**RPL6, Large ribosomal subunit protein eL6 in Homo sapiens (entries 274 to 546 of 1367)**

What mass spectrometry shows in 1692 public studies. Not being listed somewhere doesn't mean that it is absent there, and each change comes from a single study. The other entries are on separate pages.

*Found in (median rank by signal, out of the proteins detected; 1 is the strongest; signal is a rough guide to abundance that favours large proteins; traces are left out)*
* SNU-C5 cells (Homo sapiens with Escherichia coli) — #200 of 9100 (1 study)
* THP-1 cells — #140 of 4400 (20 studies, middle half 82 to 190)
* mesenchymal stem cells — #140 of 4800 (4 studies, 71 to 220)
* U251 cells — #150 of 5400 (3 studies, 44 to 170)
* lung adenocarcinoma cells — #160 of 5600 (3 studies, 94 to 270)
* HUVEC-CS cells — #160 of 5900 (1 study)
* OV231 cells — #180 of 7200 (1 study)
* SUIT-2 cells — #100 of 2300 (2 studies, 81 to 120)
* HEK293T cells (Homo sapiens with Human immunodeficiency virus 1) — #60 of 800 (1 study)
* choroid plexus organoids — #170 of 6300 (1 study)
* ME-1 cells — #160 of 5800 (1 study)
* HSB-2 cells — #120 of 3300 (1 study)
* SEM cells — #190 of 8100 (1 study)
* adipose-derived stem cells — #120 of 3100 (1 study)
* MAST109 cells — #200 of 8700 (1 study)
* cancer cell lines — #180 of 6900 (2 studies, 26 to 330)
* MIA PaCa-2 cells — #150 of 5100 (13 studies, middle half 110 to 240)
* Mono-Mac-6 cells — #170 of 6000 (1 study)
* podocytes — #110 of 2700 (2 studies, 110 to 120)
* U-87 MG cells — #160 of 5200 (4 studies, 110 to 340)
* oral squamous cell carcinoma — #150 of 4600 (1 study)
* MDA-MB-435 cells — #99 of 2000 (1 study)
* hTERT RPE-1 cells — #190 of 7100 (3 studies, 140 to 510)
* prostate tumor orthograft (Homo sapiens with Mus musculus) — #120 of 3000 (1 study)
* CD34+ hematopoietic stem/progenitor cells — #180 of 7000 (1 study)
* KURAMOCHI cells — #160 of 5100 (1 study)
* A549 cells — #170 of 6200 (33 studies, middle half 120 to 220)
* A375R cells — #170 of 5600 (1 study)
* OMM2.5 cells — #130 of 3400 (1 study)
* HCT-15 cells — #170 of 5900 (2 studies, 47 to 300)
* WM-266-4 cells — #110 of 2500 (1 study)
* kidney tubular epithelial cells — #220 of 9200 (1 study)
* UMRC-2 cells — #110 of 2400 (1 study)
* MUTZ-3 cells — #140 of 4200 (1 study)
* PL45 cells — #110 of 2500 (1 study)
* WM989-A6-G3 cells — #38 of 280 (1 study)
* fibroblasts (Homo sapiens with human cytomegalovirus) — #180 of 6600 (1 study)
* MFM223 and MDA-MB-231 cells — #190 of 6900 (1 study)
* TIG-3 cells — #180 of 6700 (1 study)
* melanoma — #200 of 7300 (3 studies, 140 to 340)
* A549 cells (Homo sapiens with Human adenovirus C serotype 5) — #170 of 5600 (1 study)
* NCI-H660 cells — #220 of 9500 (1 study)
* KGN cells — #150 of 4100 (3 studies, 140 to 230)
* embryo — #79 of 1200 (1 study)
* KBM-7 cells — #200 of 7500 (1 study)
* SiHa cells (Homo sapiens with Human papillomavirus type 16) — #140 of 3900 (1 study)
* iPSC-derived neurons — #190 of 6800 (6 studies, 90 to 380)
* NUGC-4 cells — #110 of 2300 (1 study)
* H4 cells — #160 of 5100 (1 study)
* pancreatic neuroendocrine neoplasm — #190 of 7000 (1 study)
* WI-38 cells — #120 of 2500 (1 study)
* HFE145 cells — #110 of 2400 (1 study)
* bone marrow reticulocytes — #97 of 1700 (1 study)
* gingival fibroblasts (Homo sapiens with Human alphaherpesvirus 1) — #170 of 5200 (1 study)
* MM.1S cells — #180 of 5600 (8 studies, middle half 160 to 230)
* LNCaP cells — #170 of 5000 (8 studies, middle half 130 to 170)
* T cells — #140 of 3700 (7 studies, 30 to 940)
* MCF10A cells — #140 of 3400 (11 studies, middle half 87 to 160)
* articular chondrocytes — #150 of 4000 (2 studies, 83 to 220)
* BEAS-2B cells — #120 of 2500 (3 studies, 120 to 200)
* PEER cells — #140 of 3400 (1 study)
* MKN45 cells — #120 of 2400 (1 study)
* SNU-387 cells — #190 of 6300 (2 studies, 94 to 290)
* cultured adipocytes — #190 of 6000 (1 study)
* U2OS cells — #170 of 4800 (20 studies, middle half 120 to 210)
* intervertebral disc (Homo sapiens with Mycobacterium tuberculosis) — #91 of 1400 (1 study)
* granulosa cells — #160 of 4000 (4 studies, 64 to 310)
* dermal lymphatic endothelial cells — #170 of 4600 (1 study)
* MEL202 R625G-DEG cells — #220 of 7900 (1 study)
* HL-60 cells — #170 of 4600 (6 studies, 85 to 460)
* B-ALL cells — #100 of 1800 (1 study)
* HPNE cells — #130 of 2600 (2 studies, 93 to 160)
* MCF7-TR cells — #88 of 1300 (1 study)
* Tig120 fibroblasts — #140 of 3500 (1 study)
* spleen — #140 of 3200 (1 study)
* T24 cells — #160 of 4400 (4 studies, 83 to 210)
* coronary artery smooth muscle cells — #160 of 4000 (1 study)
* Mast97 cells — #230 of 8700 (1 study)
* HPB-ALL cells — #140 of 3200 (1 study)
* bone marrow stromal cells — #130 of 2800 (2 studies, 47 to 220)
* skull bone marrow — #160 of 4300 (1 study)
* SNU-C5 cells — #220 of 8000 (1 study)
* BxPC-3 cells — #130 of 2800 (4 studies, 110 to 180)
* Hs 766T cells — #120 of 2400 (2 studies)
* amnion — #120 of 2100 (1 study)
* NB1 cells — #230 of 8300 (2 studies, 85 to 380)
* HaCaT cells (Homo sapiens with Human alphaherpesvirus 1) — #190 of 5800 (1 study)
* neural progenitor cells — #190 of 5700 (5 studies, 77 to 990)
* ChiPS4 cells — #160 of 3900 (1 study)
* A549-ACE2 cells — #190 of 5700 (3 studies, 130 to 270)
* AGS cells — #180 of 5300 (3 studies, 58 to 220)
* liver metastasis — #210 of 7000 (1 study)
* iPS cells — #150 of 3400 (5 studies, 110 to 210)
* SCC-25 cells — #150 of 3300 (1 study)
* LUHMES cells — #180 of 4700 (2 studies, 48 to 300)
* colorectal tumor — #160 of 4000 (5 studies, 50 to 540)
* OVCAR-8 cells — #200 of 6000 (3 studies, 140 to 380)
* A549-ACE2 cells (Homo sapiens with Severe acute respiratory syndrome coronavirus 2) — #200 of 5700 (3 studies, 130 to 320)
* intestinal organoid monolayers (Homo sapiens with microbial community) — #210 of 6300 (1 study)
* HaCaT cells — #120 of 2300 (10 studies, middle half 92 to 140)
* blastocyst — #200 of 5800 (1 study)
* PC-3 cells — #190 of 5200 (11 studies, middle half 91 to 230)
* HLE-B3 cells — #180 of 4600 (1 study)
* A549-ACE2 cells (Homo sapiens with Severe acute respiratory syndrome-related coronavirus) — #200 of 5700 (1 study)
* MKL-1 cells (Homo sapiens with Merkel cell polyomavirus) — #160 of 3900 (1 study)
* Huh7 xenograft tumor (Homo sapiens with Mus musculus) — #170 of 4400 (1 study)
* Caki-2 cells — #120 of 2100 (2 studies, 100 to 140)
* 1BR3-hTERT cells — #230 of 7400 (1 study)
* iPSC-derived myoblasts — #200 of 5700 (1 study)
* LX-2 cells — #220 of 7300 (2 studies, 220 to 230)
* CD8+ T cells — #130 of 2400 (4 studies, 79 to 220)
* keratinocytes — #170 of 4100 (6 studies, 56 to 730)
* induced hepatocytes — #200 of 5900 (1 study)
* ALL-SIL cells — #150 of 3300 (1 study)
* memory T cells — #200 of 5500 (1 study)
* MDA-MB-231 cells — #170 of 4100 (40 studies, middle half 120 to 280)
* COR-L24 cells — #250 of 8500 (1 study)
* dermal microvascular endothelial cells — #220 of 6700 (2 studies, 78 to 360)
* ARPE-19 cells — #220 of 6600 (2 studies, 110 to 330)
* cancer-associated fibroblasts — #220 of 6700 (2 studies, 110 to 340)
* HFFF2 cells (Homo sapiens with Human betaherpesvirus 5) — #220 of 6800 (1 study)
* SK-HEP-1 cells — #160 of 3600 (1 study)
* iPSC-derived macrophages — #180 of 4500 (4 studies, 100 to 900)
* A549 cells (Homo sapiens with Influenza B virus) — #200 of 5300 (1 study)
* stratum corneum — #160 of 3500 (1 study)
* differentiated neurons — #160 of 3200 (1 study)
* MDA-MB-468 cells — #200 of 5600 (5 studies, 100 to 360)
* luminal progenitor cells — #210 of 5800 (1 study)
* colon organoids — #160 of 3300 (3 studies, 69 to 830)
* H1688 cells — #130 of 2200 (1 study)
* SUP-T1 cells — #140 of 2700 (2 studies, 110 to 180)
* RPE1 cells — #150 of 3000 (6 studies, 91 to 460)
* prostate cancer cells — #190 of 4500 (4 studies, 60 to 280)
* intrahepatic cholangiocarcinoma cell lines — #140 of 2700 (1 study)
* HBEC3-KT cells — #190 of 4600 (1 study)
* 2102Ep cells — #160 of 3200 (1 study)
* Caco-2 cells (Homo sapiens with Severe acute respiratory syndrome coronavirus 2) — #200 of 5100 (4 studies, 70 to 500)
* CD8+ T cell clones — #150 of 2800 (1 study)
* cardiac microtissue — #160 of 3300 (1 study)
* Ewing sarcoma cells — #240 of 7300 (1 study)
* myoblasts — #150 of 2700 (2 studies, 96 to 200)
* myotubes — #140 of 2500 (3 studies, 140 to 160)
* A673 cells — #220 of 5900 (2 studies, 160 to 280)
* brain organoids (Homo sapiens with Oropouche virus) — #210 of 5200 (1 study)
* RPTEC/TERT1 cells — #170 of 3300 (2 studies, 100 to 230)
* QH cells — #170 of 3500 (1 study)
* HSC-6 cells — #160 of 3200 (1 study)
* DKFZ-BT40 cells — #220 of 5600 (1 study)
* pluripotent stem cell-derived neurons — #190 of 4100 (1 study)
* iPSC-derived cardiomyocytes — #200 of 4600 (8 studies, middle half 130 to 500)
* peripheral blood mononuclear cells — #220 of 5900 (5 studies, 140 to 1100)
* HSMM-C3 cells — #190 of 4100 (1 study)
* MCF7 cells — #190 of 4100 (38 studies, middle half 110 to 280)
* breast tumor — #170 of 3200 (9 studies, middle half 100 to 200)
* double-positive cells — #220 of 5800 (1 study)
* CD8+ CAR-T cells — #240 of 6400 (1 study)
* proximal tubular epithelial cells — #240 of 6400 (1 study)
* Capan-2 cells — #150 of 2400 (3 studies, 97 to 200)
* HepAD38 cells — #200 of 4400 (1 study)
* KM12L4a cells — #220 of 5600 (1 study)
* tumor — #240 of 6200 (1 study)
* trophoblast stem cells — #220 of 5200 (2 studies, 98 to 350)
* LOUCY cells — #190 of 3600 (1 study)
* CD3+ T cells — #170 of 3100 (1 study)
* induced neurons — #240 of 5900 (5 studies, 110 to 810)
* SK-MEL-239 cells — #210 of 4700 (1 study)
* low-density neutrophils — #180 of 3200 (1 study)
* conventional CD4+ T cells — #170 of 3000 (1 study)
* KMS-34 cells — #210 of 4700 (1 study)
* N/TERT-1 keratinocytes — #260 of 6900 (1 study)
* C1R cells — #150 of 2200 (1 study)
* Caco-2 cells — #210 of 4500 (7 studies, 72 to 680)
* NCI-H1650 cells — #180 of 3300 (1 study)
* maternal-fetal contact region — #110 of 1200 (1 study)
* Hep3B2.1-7 cells — #260 of 6600 (1 study)
* ventricular zone — #160 of 2600 (1 study)
* glioblastoma stem cells — #180 of 2900 (2 studies, 170 to 180)
* MRC-5 cells (Homo sapiens with Simian adenovirus Y25 with Severe acute respiratory syndrome coronavirus 2) — #250 of 5900 (1 study)
* LM3 cells — #240 of 5300 (1 study)
* enteroids — #260 of 6300 (1 study)
* A549 cells (Homo sapiens with Severe acute respiratory syndrome coronavirus 2) — #210 of 4100 (4 studies, 120 to 260)
* vertebra — #250 of 5700 (1 study)
* primary hepatocytes — #230 of 4900 (3 studies, 210 to 490)
* OE33 cells — #220 of 4600 (2 studies, 160 to 280)
* naive B cells — #190 of 3300 (2 studies, 110 to 270)
* bronchial epithelial cells (Homo sapiens with Severe acute respiratory syndrome-related coronavirus) — #240 of 5400 (1 study)
* regulatory T cells — #180 of 3100 (1 study)
* NCI-H838 cells — #190 of 3100 (1 study)
* SCaBER cells — #250 of 5400 (1 study)
* prostate tumor xenograft — #130 of 1500 (1 study)
* bronchial epithelial cells (Homo sapiens with Severe acute respiratory syndrome coronavirus 2) — #250 of 5400 (1 study)
* HGEK-16 gingival keratinocytes — #190 of 3100 (1 study)
* SK-N-SH cells (Homo sapiens with Severe acute respiratory syndrome coronavirus 2) — #230 of 4600 (1 study)
* cortical organoids — #240 of 4800 (5 studies, 150 to 380)
* iPSC-derived podocytes — #200 of 3400 (1 study)
* organotypic epidermis — #280 of 6700 (1 study)
* neurons — #260 of 5800 (1 study)
* KARPAS-45 cells — #200 of 3400 (1 study)
* ovarian carcinoma — #230 of 4400 (1 study)
* meibomian gland carcinoma cells — #210 of 3800 (1 study)
* UPMD2 cells — #190 of 3200 (1 study)
* MNT-1 cells — #260 of 5800 (2 studies, 81 to 440)
* dental pulp stem cells — #230 of 4400 (1 study)
* iPSC-derived neural cells — #310 of 8300 (1 study)
* stem cell-derived cardiomyocyte aggregates — #220 of 4000 (1 study)
* CFPAC-1 cells — #160 of 2200 (2 studies, 130 to 190)
* cortical plate — #180 of 2600 (1 study)
* ascending colon — #160 of 2300 (1 study)
* MCF7 and T47D cells — #300 of 7400 (1 study)
* Huh7 cells (Homo sapiens with Zika virus) — #150 of 1800 (1 study)
* bone marrow mesenchymal stromal cells — #240 of 4800 (2 studies, 92 to 390)
* RH36 cells — #230 of 4300 (1 study)
* BT-549 cells — #270 of 5900 (4 studies, 150 to 420)
* ReN-derived astrocytes — #170 of 2300 (1 study)
* RD cells (Homo sapiens with Enterovirus A71) — #180 of 2600 (1 study)
* Huh7 cells (Homo sapiens with Dengue virus) — #150 of 1800 (1 study)
* epithelial cells — #190 of 2900 (1 study)
* bone marrow — #220 of 3800 (2 studies, 210 to 230)
* head and neck squamous cell carcinoma tumor — #340 of 9200 (1 study)
* lung tumor — #250 of 4700 (5 studies, 180 to 1400)
* skull — #230 of 4200 (2 studies, 170 to 300)
* esophageal epithelium — #180 of 2500 (1 study)
* A549 cells (Homo sapiens with Simian adenovirus Y25 with Severe acute respiratory syndrome coronavirus 2) — #290 of 6400 (1 study)
* ovarian clear cell carcinoma cells — #280 of 6100 (1 study)
* peripheral blood leukocytes — #230 of 4100 (1 study)
* GSC456 glioblastoma stem cells — #300 of 7000 (1 study)
* jejunal enteroids — #300 of 6700 (1 study)
* endometrial stromal cells — #130 of 1300 (1 study)
* stem cell-derived islets — #250 of 4700 (1 study)
* Ewing sarcoma xenograft tumors (Homo sapiens with Mus musculus) — #270 of 5600 (1 study)
* HCC1937 cells — #240 of 4100 (1 study)
* T-ALL cells — #260 of 4800 (2 studies, 100 to 410)
* epidermis — #160 of 1900 (5 studies, 83 to 730)
* honeycomb cyst airway — #220 of 3500 (1 study)
* CHLA-266 cells — #190 of 2700 (1 study)
* HGEK-16 gingival keratinocytes (Homo sapiens with Aggregatibacter aphrophilus with Aggregatibacter actinomycetemcomitans) — #210 of 3300 (1 study)
* pancreatic duct-like organoids — #270 of 5200 (2 studies, 180 to 360)
* BT-20 cells — #290 of 6000 (2 studies, 190 to 390)
* T47D cells — #240 of 4300 (8 studies, middle half 180 to 340)
* bone marrow mesenchymal progenitor cells — #220 of 3500 (1 study)
* HMy2.C1R cells — #330 of 7700 (1 study)
* SNU-423 cells — #310 of 6600 (1 study)
* epidermal keratinocytes — #210 of 2900 (3 studies, 150 to 320)
* THP-1 macrophages — #220 of 3200 (11 studies, middle half 170 to 300)
* brain microvascular endothelial cells — #270 of 4900 (5 studies, 83 to 690)
* dentate gyrus — #270 of 4900 (1 study)
* colon — #200 of 2700 (11 studies, middle half 150 to 320)
* colon goblet cells — #320 of 6800 (1 study)
* fibroblasts (Homo sapiens with Human betaherpesvirus 5) — #320 of 6900 (1 study)
* bone marrow leukemic blasts — #180 of 2200 (1 study)
* alveolar type 2 epithelial cells — #200 of 2600 (1 study)
* HPAC cells — #190 of 2400 (3 studies, 130 to 200)
* Panc 10.05 cells — #290 of 5500 (1 study)
* patient-derived glioblastoma cells — #250 of 4100 (1 study)
* anterior lens capsule — #290 of 5500 (1 study)
* LGG275 astrocytoma cells — #290 of 5300 (1 study)
* gastric tumor tissue immune cells — #160 of 1600 (1 study)
* cortical neurons — #180 of 2200 (1 study)
* bile duct — #210 of 2800 (2 studies, 200 to 220)
* colorectal cancer organoids — #320 of 6200 (3 studies, 130 to 390)
* thyroid gland — #250 of 4000 (3 studies, 180 to 300)
* urothelial tumor cells — #240 of 3700 (1 study)
* CHME3 cells — #250 of 3800 (1 study)
* coronary artery endothelial cells — #250 of 3900 (4 studies, 54 to 380)
* nasal epithelium ALI culture (Homo sapiens with Severe acute respiratory syndrome coronavirus 2) — #270 of 4300 (1 study)
* HGEK-16 gingival keratinocytes (Homo sapiens with Aggregatibacter actinomycetemcomitans) — #230 of 3300 (1 study)
* HGEK-16 gingival keratinocytes (Homo sapiens with Aggregatibacter aphrophilus) — #240 of 3300 (1 study)
* olfactory mucosa — #240 of 3300 (1 study)
* HFFF2 cells — #340 of 6700 (1 study)
* C-28/I2 cells — #260 of 3800 (1 study)
* amniotic fluid cells — #220 of 2700 (1 study)
* cardiac fibroblasts — #240 of 3200 (2 studies, 210 to 260)
* HK-2 cells (Homo sapiens with Severe acute respiratory syndrome coronavirus 2) — #270 of 4300 (1 study)